== PE 19:0_20:3 ==

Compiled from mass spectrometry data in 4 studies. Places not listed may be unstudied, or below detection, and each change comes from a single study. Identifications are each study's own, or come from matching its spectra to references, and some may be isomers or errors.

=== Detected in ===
  liver (Mus musculus)  2 studies
  MIA PaCa-2 cells (Homo sapiens)  1 study
  adrenal gland (Mus musculus)  1 study
  liver tumor (Mus musculus)  1 study